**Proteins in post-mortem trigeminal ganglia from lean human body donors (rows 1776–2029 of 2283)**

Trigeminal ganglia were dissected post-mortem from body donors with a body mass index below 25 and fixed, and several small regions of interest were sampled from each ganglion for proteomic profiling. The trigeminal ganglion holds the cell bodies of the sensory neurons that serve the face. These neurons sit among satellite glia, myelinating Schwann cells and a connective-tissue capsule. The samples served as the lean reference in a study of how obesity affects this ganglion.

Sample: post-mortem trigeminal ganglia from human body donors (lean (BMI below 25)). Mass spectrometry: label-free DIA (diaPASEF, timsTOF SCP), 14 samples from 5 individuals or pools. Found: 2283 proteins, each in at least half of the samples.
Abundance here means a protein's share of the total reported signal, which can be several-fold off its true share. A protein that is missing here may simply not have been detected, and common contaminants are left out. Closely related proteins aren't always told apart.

rank	gene	accession	share (ppm)
1776	ACYP2	P14621	35
1777	TMX3	Q96JJ7	35
1778	GUCY1B1	Q02153	35
1779	BIN1	O00499	34
1780	NUMA1	Q14980	34
1781	PKLR	P30613	34
1782	IGLV3-25/IGLV3-27	P01717	34
1783	MRPL19	P49406	34
1784	MFAP5	Q13361	34
1785	PSMD10	O75832	34
1786	DHRS4	Q9BTZ2	34
1787	ARVCF	O00192	34
1788	PNPT1	Q8TCS8	34
1789	CPB2	Q96IY4	34
1790	PANK4	Q9NVE7	34
1791	NDE1	Q9NXR1	34
1792	NRBP1	Q9UHY1	34
1793	CPT2	P23786	34
1794	GPS1	Q13098	34
1795	LACTB2	Q53H82	34
1796	LZIC	Q8WZA0	34
1797	SLK	Q9H2G2	34
1798	SMS	P52788	34
1799	RAB12	Q6IQ22	33
1800	HDAC11	Q96DB2	33
1801	CPT1A	P50416	33
1802	PRPF8	Q6P2Q9	33
1803	CUL1	Q13616	33
1804	ECPAS	Q5VYK3	33
1805	OPTN	Q96CV9	33
1806	RPS6KA3	P51812	33
1807	CPNE2	Q96FN4	33
1808	IDH3B	O43837	33
1809	UBE2O	Q9C0C9	33
1810	VPS13C	Q709C8	33
1811	PFDN5	Q99471	33
1812	PI16	Q6UXB8	33
1813	ATP5PF	P18859	33
1814	GPD1L	Q8N335	33
1815	PDPR	Q8NCN5	33
1816	STAT3	P40763	33
1817	OXCT1	P55809	32
1818	ABLIM1	O14639	32
1819	MAP7D1	Q3KQU3	32
1820	UGDH	O60701	32
1821	EXOC4	Q96A65	32
1822	FN3KRP	Q9HA64	32
1823	PIR	O00625	32
1824	PSMB4	P28070	32
1825	ACADSB	P45954	32
1826	PLEKHA7	Q6IQ23	32
1827	TXNDC17	Q9BRA2	32
1828	DRG1	Q9Y295	32
1829	MYO1F	O00160	32
1830	RIC8A	Q9NPQ8	32
1831	DIRAS1	O95057	32
1832	GIPC1	O14908	32
1833	NEXN	Q0ZGT2	32
1834	CAD	P27708	31
1835	RPL30	P62888	31
1836	SNX9	Q9Y5X1	31
1837	PFKFB2	O60825	31
1838	CUL2	Q13617	31
1839	TOM1	O60784	31
1840	MYO1E	Q12965	31
1841	THRAP3	Q9Y2W1	31
1842	MPP1	Q00013	31
1843	RCN3	Q96D15	31
1844	RHOT1	Q8IXI2	31
1845	WDR77	Q9BQA1	31
1846	CAP2	P40123	31
1847	MTM1	Q13496	31
1848	DBT	P11182	31
1849	TIMM50	Q3ZCQ8	31
1850	POR	P16435	31
1851	GNL1	P36915	31
1852	USP9X	Q93008	31
1853	NAPB	Q9H115	31
1854	EIF4G2	P78344	31
1855	HSPB8	Q9UJY1	31
1856	ITPK1	Q13572	31
1857	PRKAB2	O43741	31
1858	BCAP31	P51572	31
1859	PUF60	Q9UHX1	31
1860	ADAP1	O75689	31
1861	ASL	P04424	31
1862	UQCRH	P07919	31
1863	GYS1	P13807	30
1864	D2HGDH	Q8N465	30
1865	ATG3	Q9NT62	30
1866	OCIAD1	Q9NX40	30
1867	NENF	Q9UMX5	30
1868	BCS1L	Q9Y276	30
1869	COPS7A	Q9UBW8	30
1870	CALB2	P22676	30
1871	ELMO1	Q92556	30
1872	AIDA	Q96BJ3	30
1873	LMOD1	P29536	30
1874	ABI1	Q8IZP0	30
1875	LRRC40	Q9H9A6	30
1876	DGLUCY	Q7Z3D6	30
1877	DPYS	Q14117	30
1878	LXN	Q9BS40	30
1879	EXOC7	Q9UPT5	30
1880	GLTP	Q9NZD2	30
1881	TIMP3	P35625	30
1882	ACAD8	Q9UKU7	30
1883	ATP6V1F	Q16864	30
1884	XPNPEP1	Q9NQW7	30
1885	CLIC2	O15247	30
1886	MAP2K2	P36507	30
1887	CRAT	P43155	29
1888	MAP2K1	Q02750	29
1889	MAPK8IP3	Q9UPT6	29
1890	KTN1	Q86UP2	29
1891	PTPRA	P18433	29
1892	GAPVD1	Q14C86	29
1893	SEMA3B	Q13214	29
1894	LYRM4	Q9HD34	29
1895	APOL2	Q9BQE5	29
1896	CBX3	Q13185	29
1897	CDS2	O95674	29
1898	ME3	Q16798	29
1899	RHOT2	Q8IXI1	29
1900	TACC1	O75410	29
1901	CTPS2	Q9NRF8	29
1902	IGLV3-19	P01714	29
1903	STX4	Q12846	29
1904	PLCD4	Q9BRC7	29
1905	SMAP1	Q8IYB5	29
1906	PLXNB1	O43157	29
1907	CERS2	Q96G23	29
1908	VKORC1L1	Q8N0U8	28
1909	NLRX1	Q86UT6	28
1910	ANK3	Q12955	28
1911	PFDN4	Q9NQP4	28
1912	PACS2	Q86VP3	28
1913	VWA8	A3KMH1	28
1914	CCAR2	Q8N163	28
1915	PSMD4	P55036	28
1916	GNPDA1	P46926	28
1917	APOL1	O14791	28
1918	PRPSAP1	Q14558	28
1919	AAMDC	Q9H7C9	28
1920	RECQL	P46063	28
1921	SUN1	O94901	28
1922	ARHGEF2	Q92974	28
1923	HTRA2	O43464	28
1924	SLC30A9	Q6PML9	28
1925	PTGR1	Q14914	28
1926	FNBP1	Q96RU3	28
1927	NLN	Q9BYT8	28
1928	CORO7	P57737	28
1929	ADK	P55263	27
1930	MSRA	Q9UJ68	27
1931	ADSS2	P30520	27
1932	ATAD1	Q8NBU5	27
1933	PRKAG1	P54619	27
1934	PPA2	Q9H2U2	27
1935	PTGFRN	Q9P2B2	27
1936	EIF3H	O15372	27
1937	GMPPA	Q96IJ6	27
1938	MTARC2	Q969Z3	27
1939	SERBP1	Q8NC51	27
1940	PALLD	Q8WX93	27
1941	APPL2	Q8NEU8	27
1942	BCKDK	O14874	27
1943	SNAP25	P60880	27
1944	COPS5	Q92905	27
1945	RANBP1	P43487	27
1946	AP1M1	Q9BXS5	27
1947	RAB3GAP1	Q15042	27
1948	PTMS	P20962	27
1949	KIF3A	Q9Y496	27
1950	SNAP23	O00161	27
1951	SARM1	Q6SZW1	27
1952	MFF	Q9GZY8	27
1953	TOMM70	O94826	27
1954	TMEM205	Q6UW68	27
1955	MTAP	Q13126	27
1956	SUCLG1	P53597	26
1957	PPBP	P02775	26
1958	MACF1	Q9UPN3	26
1959	TFAM	Q00059	26
1960	ATP1B2	P14415	26
1961	STXBP3	O00186	26
1962	SPTA1	P02549	26
1963	SULT4A1	Q9BR01	26
1964	STAM	Q92783	26
1965	TK2	O00142	26
1966	ACTR1B	P42025	26
1967	MMRN2	Q9H8L6	26
1968	TBCE	Q15813	26
1969	EIF2AK2	P19525	26
1970	RTN1	Q16799	26
1971	POGLUT3	Q7Z4H8	26
1972	LRRC8A	Q8IWT6	26
1973	AP1B1	Q10567	26
1974	PGM2L1	Q6PCE3	25
1975	NRBP2	Q9NSY0	25
1976	WBP2	Q969T9	25
1977	FAM234A	Q9H0X4	25
1978	TES	Q9UGI8	25
1979	CSNK1A1	P48729	25
1980	DNAJA1	P31689	25
1981	APPL1	Q9UKG1	25
1982	STK39	Q9UEW8	25
1983	CHST14	Q8NCH0	25
1984	LIN7A	O14910	25
1985	PTPN23	Q9H3S7	25
1986	SCP2	P22307	25
1987	SNRPA1	P09661	25
1988	EFTUD2	Q15029	25
1989	PMPCA	Q10713	25
1990	OGA	O60502	25
1991	RILPL1	Q5EBL4	25
1992	GALM	Q96C23	25
1993	PPL	O60437	25
1994	AOX1	Q06278	25
1995	HEBP2	Q9Y5Z4	25
1996	PDHX	O00330	25
1997	LRRC59	Q96AG4	25
1998	DDHD2	O94830	25
1999	PITPNA	Q00169	25
2000	NCS1	P62166	25
2001	DLG1	Q12959	25
2002	VPS25	Q9BRG1	25
2003	CAMK1D	Q8IU85	25
2004	SYN2	Q92777	25
2005	ABI2	Q9NYB9	24
2006	CDC42BPB	Q9Y5S2	24
2007	DCTN3	O75935	24
2008	ADPRS	Q9NX46	24
2009	TOR1AIP1	Q5JTV8	24
2010	STAMBP	O95630	24
2011	HDLBP	Q00341	24
2012	EIF4B	P23588	24
2013	CHMP6	Q96FZ7	24
2014	CAPRIN1	Q14444	24
2015	TARDBP	Q13148	24
2016	UPF1	Q92900	24
2017	SFXN1	Q9H9B4	24
2018	CADPS	Q9ULU8	24
2019	RHOG	P84095	24
2020	PRKG1	Q13976	23
2021	ABR	Q12979	23
2022	NBAS	A2RRP1	23
2023	PPT1	P50897	23
2024	MFSD10	Q14728	23
2025	CNPY2	Q9Y2B0	23
2026	ABHD16A	O95870	23
2027	MTMR2	Q13614	23
2028	CNN1	P51911	23
2029	DARS2	Q6PI48	23